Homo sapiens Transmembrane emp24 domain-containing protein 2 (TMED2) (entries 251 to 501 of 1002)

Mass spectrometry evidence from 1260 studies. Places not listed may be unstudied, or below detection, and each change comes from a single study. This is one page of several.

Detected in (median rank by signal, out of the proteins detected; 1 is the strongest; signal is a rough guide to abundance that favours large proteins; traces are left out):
• OSU-CLL cells: no. 450 of 840 (1 study)
• platelets: no. 890 of 3300 (4 studies, 560 to 1200)
• hepatic progenitor cells: no. 900 of 3400 (1 study)
• LS180 cells: no. 1600 of 11000 (1 study)
• monocyte-derived mature dendritic cells (Homo sapiens with Human alphaherpesvirus 1): no. 960 of 3900 (1 study)
• BT-549 cells: no. 1300 of 7000 (3 studies, 670 to 2300)
• prostate: no. 1100 of 4700 (2 studies, 810 to 1300)
• H1975 cells: no. 850 of 3000 (1 study)
• HUVEC: no. 1200 of 6000 (7 studies, 330 to 1400)
• trophectoderm-like cells: no. 1500 of 8600 (1 study)
• T2 cells: no. 1100 of 4700 (1 study)
• HFFF-TERT fibroblasts (Homo sapiens with Human betaherpesvirus 5): no. 1300 of 7000 (2 studies, 950 to 1700)
• ME-1 cells: no. 1200 of 5800 (1 study)
• AML blasts: no. 1200 of 5800 (2 studies, 1100 to 1300)
• KM12 cells: no. 1200 of 5500 (2 studies, 1000 to 1300)
• SU.86.86 cells: no. 1400 of 7900 (1 study)
• myospheres: no. 780 of 2500 (1 study)
• HT-1080 cells: no. 1100 of 5000 (5 studies, 830 to 1900)
• NCI-H838 cells: no. 890 of 3100 (1 study)
• monocyte-derived mature dendritic cells: no. 990 of 3900 (1 study)
• A549-ACE2 cells: no. 1200 of 5700 (3 studies, 1200 to 1500)
• pericytes (Homo sapiens with Severe acute respiratory syndrome coronavirus 2): no. 1300 of 6500 (1 study)
• KGN cells: no. 1000 of 4100 (3 studies, 930 to 1400)
• HFFF-TERT fibroblasts (Homo sapiens with Vaccinia virus): no. 1300 of 6900 (2 studies, 1100 to 1600)
• NCI-H292 cells: no. 1200 of 6000 (1 study)
• pancreatic β-like cell spheroids: no. 780 of 2400 (1 study)
• patient-derived glioblastoma cells: no. 1000 of 4100 (1 study)
• A549-ACE2 cells (Homo sapiens with Severe acute respiratory syndrome coronavirus 2): no. 1200 of 5700 (3 studies, 960 to 1500)
• LPS141 cells: no. 1300 of 6600 (1 study)
• prostate tumor xenograft: no. 620 of 1500 (1 study)
• cervical squamous cell carcinoma cells: no. 1300 of 6300 (1 study)
• HFFF-TERT fibroblasts: no. 1300 of 6900 (2 studies, 1300 to 1400)
• pancreatic stellate cells: no. 1100 of 4200 (1 study)
• HPAF-II cells: no. 1000 of 3800 (2 studies, 510 to 1500)
• MCF10A cells: no. 1200 of 5600 (9 studies, middle half 1100 to 1800)
• liver endothelial cells: no. 1500 of 8400 (1 study)
• breast tumor: no. 1000 of 3900 (6 studies, 330 to 3100)
• Huh7 cells (Homo sapiens with SARS coronavirus): no. 1300 of 6500 (1 study)
• microglia: no. 1400 of 7200 (1 study)
• NCI-H929 cells: no. 1500 of 8500 (1 study)
• air-liquid interface bronchial epithelial cultures (Homo sapiens with Rhinovirus C): no. 720 of 1900 (1 study)
• NLF cells: no. 980 of 3600 (1 study)
• SIG-M5 cells: no. 1300 of 5800 (1 study)
• THP-1 cells: no. 1200 of 5100 (15 studies, middle half 880 to 1600)
• muscle-tendon tissue: no. 900 of 3000 (1 study)
• KBM-7 cells: no. 1400 of 7500 (1 study)
• exocrine pancreas parenchyma: no. 820 of 2500 (1 study)
• JHOC-5 cells: no. 1400 of 6900 (2 studies, 730 to 2000)
• colon: no. 1100 of 4400 (7 studies, 510 to 3100)
• Caco-2 cells: no. 1200 of 4900 (6 studies, 500 to 3300)
• monocyte-derived mature dendritic cells (Homo sapiens with Human alphaherpesvirus 2): no. 1000 of 3900 (1 study)
• SK-MEL-28 cells: no. 1400 of 7000 (2 studies, 1000 to 1800)
• meibomian gland carcinoma cells: no. 1000 of 3800 (1 study)
• myocardium: no. 900 of 2800 (1 study)
• cultured adipocytes: no. 1300 of 6000 (1 study)
• ovary: no. 1000 of 3600 (2 studies, 540 to 1500)
• OKF6/TERT1 cells: no. 1100 of 4100 (1 study)
• T-ALL cells: no. 1500 of 7500 (1 study)
• 1BR3-hTERT cells: no. 1500 of 7400 (1 study)
• SF188 cells: no. 890 of 2800 (1 study)
• dermal fibroblasts: no. 1200 of 5300 (10 studies, middle half 730 to 2000)
• BT40 cells: no. 1200 of 4600 (1 study)
• BeWo b30 cells: no. 1100 of 4000 (1 study)
• Huh7 cells: no. 1400 of 7000 (12 studies, middle half 1000 to 1600)
• stem cell-derived cardiomyocyte aggregates: no. 1100 of 4000 (1 study)
• MEG-01 cells: no. 1500 of 7300 (2 studies, 1400 to 1500)
• THP-1 macrophages: no. 1200 of 4800 (8 studies, middle half 660 to 1500)
• N/TERT keratinocytes: no. 1200 of 4700 (1 study)
• ML-2 cells: no. 1300 of 5800 (1 study)
• LM3 cells: no. 1200 of 5300 (1 study)
• MOLM-13 cells: no. 1300 of 5800 (3 studies, 680 to 1600)
• Capan-2 cells: no. 1000 of 3600 (2 studies, 610 to 1400)
• trophoblast stem cells: no. 1200 of 5200 (2 studies, 940 to 1500)
• A549 cells: no. 1400 of 6300 (25 studies, middle half 870 to 2000)
• right atrial appendage: no. 1100 of 3900 (1 study)
• monocytes (Homo sapiens with Zika virus): no. 920 of 2800 (1 study)
• A375 cells: no. 1300 of 5800 (15 studies, middle half 1100 to 2900)
• iPSC-derived cardiomyocyte differentiation culture: no. 1100 of 4400 (1 study)
• coronary artery endothelial cells: no. 970 of 3100 (3 studies, 650 to 1400)
• OCI-AML3 cells: no. 1100 of 4100 (3 studies, 880 to 2000)
• GAMG cells: no. 1500 of 7000 (2 studies, 750 to 2200)
• urinary bladder: no. 1200 of 4600 (1 study)
• pancreatic islets: no. 1200 of 4700 (3 studies, 600 to 1700)
• A375R cells: no. 1300 of 5600 (1 study)
• MDA-MB-231 cells: no. 1200 of 4700 (34 studies, middle half 930 to 1600)
• cortical organoids: no. 1200 of 4800 (3 studies, 1100 to 1300)
• CD34+ bone marrow cells: no. 1100 of 4100 (1 study)
• A549 cells (Homo sapiens with Human adenovirus C serotype 5): no. 1300 of 5600 (1 study)
• B cells: no. 1200 of 4900 (2 studies, 890 to 1600)
• medulloblastoma: no. 1600 of 7700 (2 studies, 1200 to 1900)
• mature monocyte-derived dendritic cells: no. 1100 of 3800 (1 study)
• myoblasts (Homo sapiens with Zika virus): no. 1000 of 3300 (1 study)
• meningioma: no. 830 of 2100 (1 study)
• RD cells: no. 1600 of 7700 (2 studies, 1100 to 2100)
• SW1463 cells: no. 1700 of 8600 (1 study)
• SET-2 cells: no. 1400 of 5900 (1 study)
• 293T cells (Homo sapiens with Severe acute respiratory syndrome coronavirus 2): no. 1600 of 7600 (1 study)
• Huh-7 Lunet cells: no. 930 of 2700 (1 study)
• SW620 cells: no. 1500 of 6700 (4 studies, 1400 to 2000)
• trophectoderm stem cells: no. 990 of 3000 (1 study)
• K029A cells: no. 1500 of 6600 (1 study)
• 2-cell embryo: no. 1400 of 6100 (1 study)
• HCT-15 cells: no. 1300 of 5400 (1 study)
• HL-60 cells: no. 1300 of 5500 (4 studies, 690 to 2700)
• UM-UC-3 cells: no. 1300 of 5200 (1 study)
• RPMI-8226 cells: no. 1400 of 6200 (2 studies, 1200 to 1700)
• cartilage chondrocytes: no. 1000 of 3100 (1 study)
• mature monocyte-derived dendritic cells (Homo sapiens with human herpesvirus 1): no. 1100 of 3800 (1 study)
• lung tumor: no. 1300 of 4700 (5 studies, 570 to 3600)
• HAP1 cells: no. 1500 of 7100 (10 studies, middle half 1300 to 2100)
• pancreatic ductal adenocarcinoma cells: no. 690 of 1400 (1 study)
• glioblastoma cells: no. 1500 of 6400 (5 studies, 1000 to 3400)
• pluripotent stem cell-derived neurons: no. 1200 of 4100 (1 study)
• lung endothelial cells: no. 1700 of 8500 (1 study)
• iPSC-derived cardiomyocytes: no. 1200 of 4600 (8 studies, middle half 1100 to 1600)
• Kasumi-1 cells: no. 1200 of 4500 (2 studies, 1100 to 1400)
• rectal cancer: no. 1200 of 4000 (1 study)
• iPSC-derived neural cells: no. 1700 of 8300 (1 study)
• K562 cells: no. 1400 of 6200 (18 studies, middle half 1200 to 2100)
• brain endothelial cells: no. 1700 of 8500 (1 study)
• epidermis: no. 800 of 1900 (1 study)
• U937 cells: no. 1400 of 5800 (5 studies, 1100 to 3900)
• neutrophils: no. 1000 of 3100 (4 studies, 620 to 1500)
• neural progenitor cells: no. 1600 of 7300 (3 studies, 400 to 2100)
• A673 cells: no. 1400 of 5900 (2 studies, 1000 to 1900)
• thyroid: no. 820 of 1900 (2 studies, 700 to 950)
• circulating osteoprogenitor cells: no. 1000 of 2900 (1 study)
• HCC1937 cells: no. 1200 of 4100 (1 study)
• PL-21 cells: no. 1400 of 5700 (1 study)
• pancreatic cancer cell lines: no. 1100 of 3500 (1 study)
• OV81.2 cells: no. 1600 of 7200 (1 study)
• NUGC-4 cells: no. 910 of 2300 (1 study)
• DKFZ-BT40 cells: no. 1400 of 5600 (1 study)
• iPSC-derived dopaminergic neurons: no. 1800 of 8800 (1 study)
• HMC3 cells: no. 1700 of 8100 (2 studies, 1400 to 2000)
• placental villi (Homo sapiens with Zika virus): no. 1100 of 3200 (1 study)
• MIA PaCa-2 cells: no. 1500 of 6100 (9 studies, middle half 1000 to 1800)
• MDA-MB-468 cells: no. 1500 of 6200 (4 studies, 960 to 2500)
• HCT116 cells: no. 1400 of 5600 (30 studies, middle half 1100 to 1800)
• kidney endothelial cells: no. 1800 of 8500 (1 study)
• low-grade serous ovarian cancer cells: no. 1100 of 3400 (1 study)
• HEK293 cells: no. 1500 of 6200 (42 studies, middle half 1100 to 2000)
• 293T cells: no. 1400 of 5400 (2 studies, 1300 to 1600)
• alveolar type 2 epithelial cells: no. 980 of 2600 (1 study)
• HFE cells: no. 790 of 1700 (1 study)
• RCC4 cells: no. 1500 of 6300 (1 study)
• cerebral organoids: no. 1500 of 6100 (6 studies, 770 to 2200)
• lymph node: no. 870 of 2000 (1 study)
• epidermis of skin equivalent: no. 1200 of 3700 (1 study)
• podocytes: no. 1000 of 2700 (2 studies, 800 to 1200)
• bladder cancer cell lines: no. 1400 of 4900 (1 study)
• sperm: no. 990 of 2600 (9 studies, middle half 560 to 1100)
• A549 cells (Homo sapiens with Severe acute respiratory syndrome coronavirus 2): no. 1300 of 4500 (3 studies, 470 to 2500)
• occipital artery: no. 1300 of 4200 (1 study)
• ascending colon: no. 930 of 2300 (1 study)
• SH-SY5Y cells: no. 1600 of 7100 (15 studies, middle half 1100 to 2100)
• cardiac organoids: no. 1400 of 5200 (2 studies, 1000 to 1800)
• exocrine pancreas: no. 1500 of 5800 (2 studies, 1200 to 1800)
• honeycomb cyst airway: no. 1200 of 3500 (1 study)
• infrarenal aorta: no. 950 of 2300 (1 study)
• H1299 cells: no. 1700 of 7300 (3 studies, 740 to 3400)
• AsPC-1 cells: no. 1300 of 4600 (2 studies, 1200 to 1500)
• HaCaT cells: no. 1500 of 5800 (5 studies, 610 to 2700)
• Panc-1 cells: no. 1500 of 5900 (7 studies, 480 to 4800)
• DLD-1 cells: no. 1400 of 4600 (7 studies, 710 to 1700)
• induced pluripotent stem cells: no. 1700 of 7700 (15 studies, middle half 1400 to 2600)
• PC-3 cells: no. 1500 of 5800 (10 studies, middle half 1200 to 1900)
• breast: no. 1300 of 4200 (4 studies, 1300 to 1700)
• KG-1 cells: no. 1600 of 6000 (1 study)
• tonsil: no. 1400 of 5000 (1 study)
• SW480 cells: no. 1700 of 6900 (7 studies, 510 to 2800)
• iPSC-derived podocytes: no. 1200 of 3400 (1 study)
• colon organoids: no. 1500 of 5400 (2 studies, 910 to 2000)
• PLB-985 cells: no. 1500 of 5900 (1 study)
• tear fluid: no. 1000 of 2600 (2 studies, 940 to 1100)
• ventricular zone: no. 1000 of 2600 (1 study)
• iPSC-derived retinal pigment epithelium: no. 1800 of 7600 (1 study)
• HFFF-TERT fibroblasts (Homo sapiens with human cytomegalovirus): no. 1500 of 5800 (1 study)
• MV4-11 cells: no. 1600 of 6300 (6 studies, 560 to 4400)
• bone marrow: no. 1300 of 3800 (2 studies, 1100 to 1400)
• lung adenocarcinoma cells: no. 1700 of 7100 (2 studies, 1400 to 2000)
• luminal progenitor cells: no. 1600 of 5800 (1 study)
• Hs68 cells: no. 690 of 1200 (1 study)
• adipocytes: no. 1200 of 3700 (2 studies, 900 to 1600)
• colon mucosa: no. 1200 of 3700 (4 studies, 970 to 1800)
• blood platelets: no. 900 of 1900 (3 studies, 660 to 1000)
• RPE1 cells: no. 1400 of 4600 (3 studies, 1100 to 1600)
• MM6 cells: no. 1600 of 5900 (1 study)
• HEK293T cells: no. 1500 of 5600 (38 studies, middle half 1100 to 2300)
• skin: no. 1100 of 2900 (10 studies, middle half 880 to 1500)
• monocytes: no. 1100 of 2900 (4 studies, 880 to 2100)
• brain organoids (Homo sapiens with Oropouche virus): no. 1500 of 5200 (1 study)
• prefrontal cortex: no. 1900 of 8500 (1 study)
• iPSC-derived midbrain progenitor cells: no. 1700 of 6700 (1 study)
• Flp-In 293 cells: no. 1800 of 7700 (1 study)
• synovial membrane: no. 1700 of 7000 (1 study)
• synovial fibroblasts: no. 1600 of 6000 (1 study)
• medulloblastoma tumor: no. 1900 of 8300 (1 study)
• Hep3B2.1-7 cells: no. 1700 of 6600 (1 study)
• saliva (microbial community with Homo sapiens): no. 700 of 1100 (1 study)
• hippocampal graft (Homo sapiens with Mus musculus): no. 1800 of 7600 (1 study)
• ileum: no. 1200 of 3500 (1 study)
• EOL-1 cells: no. 1600 of 5900 (1 study)
• ReN-derived astrocytes: no. 1000 of 2300 (1 study)
• UT-7 cells: no. 1600 of 5900 (1 study)
• liver microtissues: no. 760 of 1300 (1 study)
• myoblasts: no. 1200 of 3400 (1 study)
• MM.1S cells: no. 1600 of 5600 (6 studies, 570 to 2800)
• NCI-H660 cells: no. 2100 of 9500 (1 study)
• PC-3 and PC-3M cells: no. 1100 of 2600 (1 study)
• MKN45 cells: no. 1000 of 2400 (1 study)
• PSN1 cells: no. 2000 of 8900 (1 study)
• Mono-Mac-6 cells: no. 1600 of 6000 (1 study)
• A549 cells (Homo sapiens with Influenza B virus): no. 1600 of 5300 (1 study)
• imBMEP-A cells: no. 1300 of 3500 (1 study)
• left ventricle myocardium: no. 1100 of 2700 (2 studies, 720 to 1500)
• U2OS cells: no. 1400 of 4500 (17 studies, middle half 1200 to 1900)
• adrenal gland: no. 1800 of 6900 (2 studies, 1300 to 2300)
• NB4 cells: no. 1500 of 4900 (2 studies, 1400 to 1600)
• Ramos cells: no. 1400 of 4500 (5 studies, 810 to 1600)
• SW1990 cells: no. 1800 of 7000 (1 study)
• tumor pericytes: no. 1600 of 5600 (1 study)
• PEO1 cells: no. 1700 of 6300 (1 study)
• esophageal epithelium: no. 1100 of 2500 (1 study)
• colorectal tumor: no. 1400 of 4000 (5 studies, 1200 to 4100)
• thyroid gland: no. 1400 of 4100 (2 studies)
• hematopoietic stem cells: no. 1300 of 3500 (1 study)
• KG-1a cells: no. 1700 of 6000 (1 study)
• oral squamous cell carcinoma tissue: no. 890 of 1700 (1 study)
• MKL-1 cells (Homo sapiens with Merkel cell polyomavirus): no. 1400 of 3900 (1 study)
• HepaRG cells: no. 1000 of 2200 (3 studies, 530 to 1300)
• Huh7 cells (Homo sapiens with Poliovirus): no. 920 of 1800 (1 study)
• iPSC-derived microglia: no. 1500 of 4800 (4 studies, 1000 to 1600)
• SK-MEL-2 cells: no. 1800 of 6600 (1 study)
• neural stem cells: no. 2000 of 8400 (2 studies, 1500 to 2500)
• placental villi: no. 1200 of 3200 (1 study)
• cancer-associated fibroblasts: no. 1800 of 6700 (2 studies, 840 to 2700)
• CD8+ CAR-T cells: no. 1800 of 6400 (1 study)
• kidney cortex: no. 1500 of 4600 (2 studies, 1300 to 1700)
• cholangiocytes: no. 1900 of 7500 (1 study)
• HFFF2 cells: no. 1800 of 6700 (1 study)
• pheochromocytoma cells: no. 1300 of 3600 (1 study)
• BPH1 cells: no. 870 of 1600 (1 study)
• glioblastoma stem cells: no. 1200 of 2900 (2 studies, 630 to 1700)
• 451Lu cells: no. 1400 of 4000 (1 study)
• KYSE-270 cells: no. 2000 of 8300 (1 study)
• mature scar: no. 840 of 1400 (1 study)
• OCI-AML2 cells: no. 1600 of 5200 (2 studies, 1500 to 1800)
• kidney tubulointerstitium: no. 1800 of 6800 (1 study)
• MCF7 and T47D cells: no. 1900 of 7400 (1 study)
• femoral artery: no. 1300 of 3600 (1 study)